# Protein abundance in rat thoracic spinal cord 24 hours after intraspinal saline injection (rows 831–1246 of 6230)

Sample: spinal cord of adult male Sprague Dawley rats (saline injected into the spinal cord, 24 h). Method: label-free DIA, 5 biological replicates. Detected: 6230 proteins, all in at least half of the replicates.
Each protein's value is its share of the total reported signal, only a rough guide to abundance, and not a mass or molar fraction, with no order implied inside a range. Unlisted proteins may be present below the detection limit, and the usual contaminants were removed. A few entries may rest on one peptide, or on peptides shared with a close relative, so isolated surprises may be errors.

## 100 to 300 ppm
symbol	accession	name
A1m	Q63041	Alpha-1-macroglobulin
AABR07009572.1	M0RDE4	Ras-related protein Rab-5C
AABR07021465.2	A0A8I6AQI9	Elongation factor 1-alpha
Abcb6	O70595	ATP-binding cassette sub-family B member 6
Abcd3	P16970	ATP-binding cassette sub-family D member 3
Abcg3l3	A0A8I6ACK9	ATP-binding cassette, subfamily G (WHITE), member 3-like 3
Abhd4	D3ZAW4	Abhydrolase domain containing 4, N-acyl phospholipase B
Abhd6	Q5XI64	Monoacylglycerol lipase ABHD6
Acaa1a	P21775	3-ketoacyl-CoA thiolase A, peroxisomal
Acaa2	P13437	3-ketoacyl-CoA thiolase, mitochondrial
Acbd5	A0FKI7	Acyl-CoA-binding domain-containing protein 5
Acot11	F1LX28	Acyl-CoA thioesterase 11
Acsf2	Q499N5	Medium-chain acyl-CoA ligase ACSF2, mitochondrial
Acsl3	Q63151	Fatty acid CoA ligase Acsl3
Acss1	D3ZZN3	Acetyl-coenzyme A synthetase
Add1	Q63028	Alpha-adducin
Add3	Q62847	Gamma-adducin
Adh5	P12711	Alcohol dehydrogenase class-3
Ado	A0A8I5ZWY4	2-aminoethanethiol dioxygenase
Adsl	A0A8I5ZTN5	Adenylosuccinate lyase
Aifm3	D3ZF03	Apoptosis inducing factor, mitochondria associated 3
Ak3	P29411	GTP:AMP phosphotransferase AK3, mitochondrial
Akap10	A0A8I6ABZ8	A-kinase anchoring protein 10
Akr7a2	Q8CG45	Aflatoxin B1 aldehyde reductase member 2
Alcam	O35112	CD166 antigen
Aldh1l1	P28037	Cytosolic 10-formyltetrahydrofolate dehydrogenase
Aldh7a1	Q64057	Alpha-aminoadipic semialdehyde dehydrogenase
Alg11	D3ZCQ2	GDP-Man:Man(3)GlcNAc(2)-PP-Dol alpha-1,2-mannosyltransferase
Anapc4	D3ZUB7	Anaphase-promoting complex subunit 4
Ank3	O70511	Ankyrin-3
Anxa4	P55260	Annexin A4
Ap3m2	P53678	AP-3 complex subunit mu-2
Apmap	Q7TP48	Adipocyte plasma membrane-associated protein
Aprt	P36972	Adenine phosphoribosyltransferase
Arl3	P37996	ADP-ribosylation factor-like protein 3
Armc9	A1A5P5	LisH domain-containing protein ARMC9
Arpc1a	Q99PD4	Actin-related protein 2/3 complex subunit 1A
Arpc2	P85970	Actin-related protein 2/3 complex subunit 2
Arpc3	B2GV73	Actin-related protein 2/3 complex subunit 3
Atic	O35567	Bifunctional purine biosynthesis protein ATIC
Atp13a1	G3V7I3	Endoplasmic reticulum transmembrane helix translocase
Atp2b3	Q64568	Plasma membrane calcium-transporting ATPase 3
Atp6v1d	Q6P503	V-type proton ATPase subunit D
Atp6v1f	P50408	V-type proton ATPase subunit F
Atp6v1g2	Q8R2H0	V-type proton ATPase subunit G
Atp8a1	A0A8I5ZXX6	Phospholipid-transporting ATPase
Atp9a	A0A8I6GI47	Phospholipid-transporting ATPase
Atpaf1	D3ZY50	ATP synthase mitochondrial F1 complex assembly factor 1
Avil	Q9WU06	Advillin
Basp1	Q05175	Brain acid soluble protein 1
Bpnt1	Q9Z1N4	3'(2'),5'-bisphosphate nucleotidase 1
Bsn	O88778	Protein bassoon
Btbd17	D4A8L9	BTB domain containing 17
C9h2orf88	D3ZBW5	Small membrane A-kinase anchor protein
Cab39	A0A0G2JZH0	Calcium binding protein 39
Cacybp	Q6AYK6	Calcyclin-binding protein
Cadps	Q62717	Calcium-dependent secretion activator 1
Camk2a	P11275	Calcium/calmodulin-dependent protein kinase type II subunit alpha
Camk2d	P15791	Calcium/calmodulin-dependent protein kinase type II subunit delta
Camkk1	P97756	Calcium/calmodulin-dependent protein kinase kinase 1
Camsap2	D4AEC2	Calmodulin-regulated spectrin-associated protein 2
Capns1	Q64537	Calpain small subunit 1
Caprin2	M0R6B1	Caprin family member 2
Capza1	B2GUZ5	F-actin-capping protein subunit alpha-1
Carhsp1	Q9WU49	Calcium-regulated heat stable protein 1
Cars1	A0A8I5Y9V4	Cysteine--tRNA ligase, cytoplasmic
Cc2d1b	Q5FVK6	Coiled-coil and C2 domain-containing protein 1B
Cct5	Q68FQ0	T-complex protein 1 subunit epsilon
Cct6a-ps7	A0A8I6GM53	Chaperonin containing Tcp1, subunit 6A (zeta 1), pseudogene 7
Ccz1	A0A140UHX9	CCZ1 homolog, vacuolar protein trafficking and biogenesis associated
Cd44	P26051	CD44 antigen
Cdipt	P70500	CDP-diacylglycerol--inositol 3-phosphatidyltransferase
Cfl2	M0RC65	Cofilin 2
Chd4	E9PU01	DNA helicase
Chl1	M0RC17	Cell adhesion molecule L1-like
Clasp1	F1LNQ9	Cytoplasmic linker associated protein 1
Clic4	Q9Z0W7	Chloride intracellular channel protein 4
Clvs1	A6JFQ6	Clavesin-1
Cnrip1	Q5M7A7	CB1 cannabinoid receptor-interacting protein 1
Coasy	Q5XIA5	Coenzyme A synthase
Col6a1	D3ZUL3	Collagen type VI alpha 1 chain
Col6a2	A0A8I5Y5R7	Collagen type VI alpha 2 chain
Col6a3	A0A8I6AHL9	von Willebrand factor A domain-containing protein 1
Cops2	P61203	COP9 signalosome complex subunit 2
Coro1c	A0A8I6ANC4	Coronin
Cplx1	P63041	Complexin-1
Cpm	D4A9Q5	Carboxypeptidase M
Cpne4	A0A8I6GKR1	Copine 4
Cpt1a	P32198	Carnitine O-palmitoyltransferase 1, liver isoform
Cpt1c	F1LN46	Palmitoyl thioesterase CPT1C
Csnk1d	Q06486	Casein kinase I isoform delta
Cst3	P14841	Cystatin-C
Ctnna2	A0A0G2JYF7	Catenin alpha-2
Cttn	Q66HL2	Src substrate cortactin
Cyfip2	A0A0G2JT63	Cytoplasmic FMR1-interacting protein
Cyrib	A0A0G2JXI6	CYFIP related Rac1 interactor B
Daam2	A0A8I6B158	Dishevelled associated activator of morphogenesis 2
Dag1	F1M8K0	Dystroglycan 1
Dars1	P15178	Aspartate--tRNA ligase, cytoplasmic
Dbn1	Q07266	Drebrin
Dclk2	Q5MPA9	Serine/threonine-protein kinase DCLK2
Dcps	Q8K4F7	m7GpppX diphosphatase
Ddah2	Q6MG60	Putative hydrolase DDAH2
Ddb1	Q9ESW0	DNA damage-binding protein 1
Ddx19a	A0A0G2K7X6	RNA helicase
Ddx39b	Q63413	Spliceosome RNA helicase Ddx39b
Ddx3x	D4ADE8	RNA helicase
Ddx5	A0A8I5ZKV9	Probable ATP-dependent RNA helicase DDX5
Ddx6	D3ZD73	RNA helicase
Desi1	Q4KM30	Desumoylating isopeptidase 1
Dhrs11	G3V978	Dehydrogenase/reductase 11
Diras1	D4A304	DIRAS family GTPase 1
Diras2	A0A8I5ZKR8	DIRAS family GTPase 2
Dlg4	P31016	Disks large homolog 4
Dnajc11	A6IUF7	DnaJ (Hsp40) homolog, subfamily C, member 11
Dnajc5	P60905	DnaJ homolog subfamily C member 5
Dnajc7	A0A0G2K435	DnaJ heat shock protein family (Hsp40) member C7
Dnpep	A0A8I6ABE2	Aspartyl aminopeptidase
Drg2	A0A0G2KAI8	Developmentally regulated GTP binding protein 2
Dusp3	A0A8I6AF61	Dual specificity protein phosphatase
Dync1li1	Q9QXU8	Cytoplasmic dynein 1 light intermediate chain 1
Ech1	Q62651	Delta(3,5)-Delta(2,4)-dienoyl-CoA isomerase, mitochondrial
Echdc2	D3ZIL6	Enoyl CoA hydratase domain containing 2
Echs1	P14604	Enoyl-CoA hydratase, mitochondrial
Eci1	P23965	Enoyl-CoA delta isomerase 1, mitochondrial
Ehd1	Q641Z6	EH domain-containing protein 1
Ehd3	Q8R491	EH domain-containing protein 3
Eif2b3	P70541	Translation initiation factor eIF2B subunit gamma
Eif2s3	P81795	Eukaryotic translation initiation factor 2 subunit 3, X-linked
Eif4a3	Q3B8Q2	Eukaryotic initiation factor 4A-III
Eloc	P83941	Elongin-C
Emc1	D4A994	ER membrane protein complex subunit 1
Eml1	Q4V8C3	Echinoderm microtubule-associated protein-like 1
Engase	D4AE03	mannosyl-glycoprotein endo-beta-N-acetylglucosaminidase
Enoph1	Q5PPH0	Enolase-phosphatase E1
ENSRNOG00000064416	A0A8I5Y7M6	NADH dehydrogenase [ubiquinone] 1 beta subcomplex subunit 4
Eprs1	A0A8I6GJ92	Glutamyl-prolyl-tRNA synthetase 1
Eps8	F1M3L7	Epidermal growth factor receptor kinase substrate 8
Exoc4	Q62824	Exocyst complex component 4
Fah	P25093	Fumarylacetoacetase
Fahd2a	B2RYW9	Oxaloacetate tautomerase Fahd2a, mitochondrial
Fam98a	Q5FWT1	Protein FAM98A
Fhl1	Q9WUH4	Four and a half LIM domains protein 1
Fis1	P84817	Mitochondrial fission 1 protein
Fkbp4	Q9QVC8	Peptidyl-prolyl cis-trans isomerase FKBP4
Flna	A0A8I5ZV49	Filamin A
Flnc	D3ZHA0	Filamin-C
Fyn	Q62844	Tyrosine-protein kinase Fyn
Gabarapl2	P60522	Gamma-aminobutyric acid receptor-associated protein-like 2
Galk1	F7EZK6	Galactokinase 1
Gapvd1	A0A8I5Y674	GTPase activating protein and VPS9 domains 1
Gbe1	A0A0G2JTB2	1,4-alpha-glucan branching enzyme
Gcdh	A0A8I5ZN89	Glutaryl-CoA dehydrogenase, mitochondrial
Gdap1	D4A5X7	Ganglioside-induced differentiation-associated-protein 1
Gdpd1	Q0VGK4	Lysophospholipase D GDPD1
Glrx3	Q9JLZ1	Glutaredoxin-3
Gmds	Q3MHS7	GDP-mannose 4,6-dehydratase
Gnai1	P10824	Guanine nucleotide-binding protein G(i) subunit alpha-1
Gphn	Q03555	Gephyrin
Gpm6a	Q812E9	Neuronal membrane glycoprotein M6-a
Gripap1	Q9JHZ4	GRIP1-associated protein 1
Grwd1	Q5XI13	Glutamate-rich WD repeat-containing protein 1
Gss	P46413	Glutathione synthetase
Gsto1	Q9Z339	Glutathione S-transferase omega-1
Gstt3	A0A8I5ZLR0	glutathione transferase
Hacd3	D4ABI7	Very-long-chain (3R)-3-hydroxyacyl-CoA dehydratase
Hadh	Q9WVK7	Hydroxyacyl-coenzyme A dehydrogenase, mitochondrial
Hagh	O35952	Hydroxyacylglutathione hydrolase, mitochondrial
Hcfc1	D3ZN95	Host cell factor 1
Hdac11	B2GUW3	Histone deacetylase 11
Hdhd2	Q6AYR6	Haloacid dehalogenase-like hydrolase domain-containing protein 2
Hebp2	D3ZHC4	Heme binding protein 2
Hgs	Q9JJ50	Hepatocyte growth factor-regulated tyrosine kinase substrate
Hist2h3c2	D3ZJ08	Histone H3
Hmgcs1	P17425	Hydroxymethylglutaryl-CoA synthase, cytoplasmic
Hnrnpa1	P04256	Heterogeneous nuclear ribonucleoprotein A1
Hnrnpd	Q9JJ54	Heterogeneous nuclear ribonucleoprotein D0
Hnrnph1	Q8VHV7	Heterogeneous nuclear ribonucleoprotein H
Hnrnpul2	D4ABT8	Heterogeneous nuclear ribonucleoprotein U-like 2
Hpcal1	P62749	Hippocalcin-like protein 1
Hsbp1	Q8K3X8	Heat shock factor-binding protein 1
Hsd17b12	Q6P7R8	Very-long-chain 3-oxoacyl-CoA reductase
Hsd17b4	P97852	Peroxisomal multifunctional enzyme type 2
Hsdl1	Q4V8B7	Inactive hydroxysteroid dehydrogenase-like protein 1
Hspg2	A0A8I6ASH2	Heparan sulfate proteoglycan 2
Htra1	Q9QZK5	Serine protease HTRA1
Hykk	D3ZUX1	Hydroxylysine kinase
Ilf2	Q7TP98	Interleukin enhancer-binding factor 2
Impact	Q5GFD9	Protein IMPACT
Inpp5b	F1LP71	phosphoinositide 5-phosphatase
Inpp5f	D3ZKG7	Inositol polyphosphate-5-phosphatase F
Isoc1	Q6I7R3	Isochorismatase domain-containing protein 1
Itgav	F1LZX9	Integrin subunit alpha V
Itih3	Q63416	Inter-alpha-trypsin inhibitor heavy chain H3
Itsn1	Q9WVE9	Intersectin-1
Kbtbd3	D4A7F5	Kelch repeat and BTB domain containing 3
Kcna2	P63142	Potassium voltage-gated channel subfamily A member 2
Kcnj10	P49655	ATP-sensitive inward rectifier potassium channel 10
Kdsr	A0A8I6AMK1	3-dehydrosphinganine reductase
Khdrbs3	Q9JLP1	KH domain-containing, RNA-binding, signal transduction-associated protein 3
Kif21a	D3ZCG2	Kinesin family member 21A
Kif5b	Q2PQA9	Kinesin-1 heavy chain
Klc1	P37285	Kinesin light chain 1
Kpnb1	P52296	Importin subunit beta-1
Lasp1	Q99MZ8	LIM and SH3 domain protein 1
Lgi3	D3ZN61	Leucine-rich repeat LGI family, member 3
Lias	Q5XIH4	Lipoyl synthase, mitochondrial
Lims1	A0A8I6A6W3	LIM and senescent cell antigen-like-containing domain protein
Lin7c	Q792I0	Protein lin-7 homolog C
Llgl1	Q8K4K5	Lethal(2) giant larvae protein homolog 1
Lmna	P48679	Prelamin-A/C
Lonp1	Q924S5	Lon protease homolog, mitochondrial
Lta4h	P30349	Leukotriene A-4 hydrolase
Lyrm1	B2RYU8	LYR motif-containing protein 1
Manf	P0C5H9	Mesencephalic astrocyte-derived neurotrophic factor
Maoa	P21396	Amine oxidase [flavin-containing] A
Maob	P19643	Amine oxidase [flavin-containing] B
Map2k1	Q01986	Dual specificity mitogen-activated protein kinase kinase 1
Mapk12	Q63538	Mitogen-activated protein kinase 12
Mapre2	Q3B8Q0	Microtubule-associated protein RP/EB family member 2
Marcks	P30009	Myristoylated alanine-rich C-kinase substrate
Mb	Q9QZ76	Myoglobin
Mgst3	D4ADS4	Microsomal glutathione S-transferase 3
Mkrn2	Q5XI23	E3 ubiquitin-protein ligase makorin-2
Mt-atp8	P11608	ATP synthase F(0) complex subunit 8
Mt-co1	P05503	Cytochrome c oxidase subunit 1
Mt-nd5	P11661	NADH-ubiquinone oxidoreductase chain 5
Mtcl3	A0A8I6A680	MTCL family member 3
Mthfd1	P27653	C-1-tetrahydrofolate synthase, cytoplasmic
Mthfd1l	B2GUZ3	formate--tetrahydrofolate ligase
Myh11	Q63862	Myosin-11
Myh9	Q62812	Myosin-9
Myl9	Q64122	Myosin regulatory light polypeptide 9
Myo5a	Q9QYF3	Unconventional myosin-Va
Nans	B1WC26	N-acetylneuraminate synthase
Napa	P54921	Alpha-soluble NSF attachment protein
Napg	A0A0G2K350	Gamma-soluble NSF attachment protein
Naxe	B0BNM1	NAD(P)H-hydrate epimerase
Ncan	P55067	Neurocan core protein
Ndrg3	Q6AYR2	Protein NDRG3
Ndufb6	D3ZZ21	NADH dehydrogenase [ubiquinone] 1 beta subcomplex subunit 6
Ndufb8	F7F9K9	NADH dehydrogenase [ubiquinone] 1 beta subcomplex subunit 8, mitochondrial
Ndufs4	Q5XIF3	NADH dehydrogenase [ubiquinone] iron-sulfur protein 4, mitochondrial
Ndufs5	B5DEL8	NADH dehydrogenase [ubiquinone] iron-sulfur protein 5
Necap1	P69682	Adaptin ear-binding coat-associated protein 1
Nfs1	Q99P39	Cysteine desulfurase
Nherf2	Q920G2	Na(+)/H(+) exchange regulatory cofactor NHE-RF2
Nipsnap2	Q5RK08	Glioblastoma amplified sequence
Nlgn3	Q62889	Neuroligin-3
Nme3	G3V816	Nucleoside diphosphate kinase
Nos1	P29476	Nitric oxide synthase 1
Npc1	G3V7K5	NPC intracellular cholesterol transporter 1
Nsfl1c	O35987	NSFL1 cofactor p47
Nsun2	D4A3S8	tRNA (cytosine(34)-C(5))-methyltransferase
Nucb1	Q63083	Nucleobindin-1
Nudt9	Q5XIG0	ADP-ribose pyrophosphatase, mitochondrial
Numa1	F1LW91	Nuclear mitotic apparatus protein 1
Nutf2	P61972	Nuclear transport factor 2
Oga	Q8VIJ5	Protein O-GlcNAcase
Opa1	Q2TA68	Dynamin-like GTPase OPA1, mitochondrial
Oxct1	B2GV06	Succinyl-CoA:3-ketoacid coenzyme A transferase 1, mitochondrial
Pabpc1	Q9EPH8	Polyadenylate-binding protein 1
Pafah2	P83006	Platelet-activating factor acetylhydrolase 2, cytoplasmic
Paip1	A0A0G2JVP5	Poly(A) binding protein interacting protein 1
Pak2	Q64303	Serine/threonine-protein kinase PAK 2
Pald1	D3ZCT5	Phosphatase domain containing, paladin 1
Palm	Q920Q0	Paralemmin-1
Pbld	Q68G31	Phenazine biosynthesis-like domain-containing protein
Pcbd1	P61459	Pterin-4-alpha-carbinolamine dehydratase
Pcyox1	Q99ML5	Prenylcysteine oxidase 1
Pdhx	A0A0G2JZH8	Dihydrolipoamide acetyltransferase component of pyruvate dehydrogenase complex
Pdxk	O35331	Pyridoxal kinase
Pdxp	Q8VD52	Chronophin
Pdzd8	D3ZXY2	PDZ domain containing 8
Pfkl	P30835	ATP-dependent 6-phosphofructokinase, liver type
Pgm3	B2RYN0	Phosphoacetylglucosamine mutase
Phyh	P57093	Phytanoyl-CoA dioxygenase, peroxisomal
Phyhipl	Q6AYN4	Phytanoyl-CoA hydroxylase-interacting protein-like
Pip4k2a	Q9R0I8	Phosphatidylinositol 5-phosphate 4-kinase type-2 alpha
Pla2g7	A6JJ35	Platelet-activating factor acetylhydrolase
Plcb1	P10687	1-phosphatidylinositol 4,5-bisphosphate phosphodiesterase beta-1
Plcg1	P10686	1-phosphatidylinositol 4,5-bisphosphate phosphodiesterase gamma-1
Plekhb1	Q9WU68	Pleckstrin homology domain-containing family B member 1
Plekhd1	B1WBU8	Pleckstrin homology domain-containing family D member 1
Plpbp	D3ZCA0	Pyridoxal phosphate homeostasis protein
Pmpca	P20069	Mitochondrial-processing peptidase subunit alpha
Por	P00388	NADPH--cytochrome P450 reductase
Ppa1	F7EPH4	inorganic diphosphatase
Ppib	P24368	Peptidyl-prolyl cis-trans isomerase B
Ppip5k2	A0A8I5XWD7	Inositol hexakisphosphate and diphosphoinositol-pentakisphosphate kinase
Ppp1r14a	Q99MC0	Protein phosphatase 1 regulatory subunit 14A
Ppp1r7	Q5HZV9	Protein phosphatase 1 regulatory subunit 7
Ppp4c	Q5BJ92	Serine/threonine-protein phosphatase 4 catalytic subunit
Praf2	A0A0G2JTX2	PRA1 family protein
Prelp	Q9EQP5	Prolargin
Prkacb	P68182	cAMP-dependent protein kinase catalytic subunit beta
Prkar1a	P09456	cAMP-dependent protein kinase type I-alpha regulatory subunit
Prkar2a	P12368	cAMP-dependent protein kinase type II-alpha regulatory subunit
Prkcb	P68403	Protein kinase C beta type
Prkcsh	B1WC34	Glucosidase 2 subunit beta
Prl	P01237	Prolactin
Psma5	P34064	Proteasome subunit alpha type-5
Psma6	P60901	Proteasome subunit alpha type-6
Psma7	P48004	Proteasome subunit alpha type-7
Psmd14	Q4V8E2	Proteasome (Prosome, macropain) 26S subunit, non-ATPase, 14
Psme2	Q63798	Proteasome activator complex subunit 2
Pten	O54857	Phosphatidylinositol 3,4,5-trisphosphate 3-phosphatase and dual-specificity protein phosphatase PTEN
Ptgds	P22057	Prostaglandin-H2 D-isomerase
Ptges2	D4AE56	Prostaglandin E synthase 2
Ptpn11	P41499	Tyrosine-protein phosphatase non-receptor type 11
Q4G008	Q4G008	Uncharacterized protein KIAA0930 homolog
Qars1	Q66H61	Glutamine--tRNA ligase
Qng1	F7FM32	Queuosine 5'-phosphate N-glycosylase/hydrolase
Rab18	Q5EB77	Ras-related protein Rab-18
Rab1b	P10536	Ras-related protein Rab-1B
Rab33b	F1LW77	RAB33B, member RAS oncogene family
Rab37	D4A0G7	RAB37, member RAS oncogene family
Rab6a	Q9WVB1	Ras-related protein Rab-6A
Rack1	P63245	Small ribosomal subunit protein RACK1
Rad23b	Q4KMA2	UV excision repair protein RAD23 homolog B
Rcn2	Q62703	Reticulocalbin-2
Reep2	Q0VGJ9	Receptor expression-enhancing protein
Reep5	B2RZ37	Receptor expression-enhancing protein 5
Ric8a	Q80ZG1	Chaperone Ric-8A
Rlbp1	D3Z956	Retinaldehyde binding protein 1
Rnpep	O09175	Aminopeptidase B
Rpl10a	P62907	Large ribosomal subunit protein uL1
Rpl11	P62914	Large ribosomal subunit protein uL5
Rpl23	P62832	Large ribosomal subunit protein uL14
Rplp0	P19945	Large ribosomal subunit protein uL10
Rpn2	P25235	Dolichyl-diphosphooligosaccharide--protein glycosyltransferase subunit 2
Rps10	P63326	Small ribosomal subunit protein eS10
Rps12l11	A0A8I6G807	40S ribosomal protein S12
Rps15a	P62246	Small ribosomal subunit protein uS8
Rps19	P17074	Small ribosomal subunit protein eS19
Rps2-ps42	A0A8J8XHT4	Small ribosomal subunit protein uS5
Rps20	P60868	Small ribosomal subunit protein uS10
Rps23	P62268	Small ribosomal subunit protein uS12
Rps25	P62853	Small ribosomal subunit protein eS25
Rps6ka2	F1M7N7	Ribosomal protein S6 kinase
S100a4	P05942	Protein S100-A4
Sacm1l	Q9ES21	Phosphatidylinositol-3-phosphatase SAC1
Samm50	Q6AXV4	Sorting and assembly machinery component 50 homolog
Sar1b	Q5HZY2	Small COPII coat GTPase SAR1B
Sars1	Q6P799	Serine--tRNA ligase, cytoplasmic
Scamp1	P56603	Secretory carrier-associated membrane protein 1
Sccpdh	Q6AY30	Saccharopine dehydrogenase-like oxidoreductase
Scp2	P11915	Sterol carrier protein 2
Scrn1	Q6AY84	Secernin-1
Sec22b	Q4KM74	Vesicle-trafficking protein SEC22b
Selenot	Q1H5H1	Thioredoxin reductase-like selenoprotein T
Serpinb6a	A6J7I2	Serpin B6
Sestd1	B5DFL9	SEC14 and spectrin domain containing 1
Sf3b3	E9PT66	Splicing factor 3b, subunit 3
Sfxn1	Q63965	Sideroflexin-1
Sfxn3	Q9JHY2	Sideroflexin-3
Sfxn5	Q8CFD0	Sideroflexin-5
Sh3glb1	Q6AYE2	Endophilin-B1
Sh3glb2	Q5PPJ9	Endophilin-B2
Skic2	A0A0G2QC02	SKI2 subunit of superkiller complex
Slc14a1	P97689	Urea transporter 1
Slc22a17	Q9P290	Solute carrier family 22 member 17
Slc25a10	O89035	Mitochondrial dicarboxylate carrier
Slc25a22	A0A0G2K5L2	Mitochondrial glutamate carrier 1
Slc25a27	A6JJ30	Solute carrier family 25, member 27
Slc32a1	O35458	Vesicular inhibitory amino acid transporter
Slc44a1	Q8VII6	Choline transporter-like protein 1
Slc6a1	P23978	Sodium- and chloride-dependent GABA transporter 1
Smu1	Q99M63	WD40 repeat-containing protein SMU1
Smurf1	A0A0G2K612	E3 ubiquitin-protein ligase
Snx1	Q99N27	Sorting nexin-1
Sri	A0A8I5Y9M9	Sorcin
Srsf3	A0A8I6A2P1	Serine and arginine rich splicing factor 3
Stk39	O88506	STE20/SPS1-related proline-alanine-rich protein kinase
Strn	P70483	Striatin
Stub1	A6HD62	E3 ubiquitin-protein ligase CHIP
Sv2a	Q02563	Synaptic vesicle glycoprotein 2A
Syne1	A0A8I5ZJB9	Spectrin repeat containing nuclear envelope protein 1
Synj1	Q62910	Synaptojanin-1
Syt1	P21707	Synaptotagmin-1
Syt11	O08835	Synaptotagmin-11
Tagln	P31232	Transgelin
Tdrd7	Q9R1R4	Tudor domain-containing protein 7
Tecr	Q64232	Very-long-chain enoyl-CoA reductase
Thnsl2	Q5M7T9	Threonine synthase-like 2
Thop1	P24155	Thimet oligopeptidase
Tm9sf3	D3ZUD8	Transmembrane 9 superfamily member
Tmem30a	Q6AY41	Cell cycle control protein 50A
Tmod2	P70566	Tropomodulin-2
Tnpo2	D3ZER6	Transportin 2
Tns1	A0A8I6A4G0	Tensin 1
Tom1l2	A0A8I5ZP70	Target of myb1 like 2 membrane trafficking protein
Tomm70	Q75Q39	Mitochondrial import receptor subunit TOM70
Tpd52	F1MAB9	Tumor protein D52
Tpd52l2	Q6PCT3	Tumor protein D54
Tpm4	P09495	Tropomyosin alpha-4 chain
Tpp2	Q64560	Tripeptidyl-peptidase 2
Trap1	Q5XHZ0	Heat shock protein 75 kDa, mitochondrial
Trim2	D3ZQG6	Tripartite motif-containing protein 2
Ttc1	Q66H09	Tetratricopeptide repeat domain 1
Ttyh1	P0C5X8	Protein tweety homolog 1
Ube2d3	P61078	Ubiquitin-conjugating enzyme E2 D3
Ube2m	A0A8I5ZYZ8	Ubiquitin-conjugating enzyme E2M
Ube2r2	A0A8J8Y4N8	Ubiquitin-conjugating enzyme E2R 2
Ube3c	D3ZHB7	HECT-type E3 ubiquitin transferase
Unc13c	Q62770	Protein unc-13 homolog C
Vamp2	P63045	Vesicle-associated membrane protein 2
Vcl	P85972	Vinculin
Vps35	G3V8A5	Vacuolar protein sorting-associated protein 35
Vps39	A0A0G2KA50	VPS39 subunit of HOPS complex
Vwa5a	Q75WE7	von Willebrand factor A domain-containing protein 5A
Wasf2	Q5FWU0	Wiskott-Aldrich syndrome protein family member
Washc4	D4A7I6	WASH complex subunit 4
Wdfy1	A0A0G2K3L8	WD repeat and FYVE domain containing 1
Wdfy3	A0A8I6A7K7	WD repeat and FYVE domain containing 3
Xpo7	A0A0G2JWA3	Exportin 7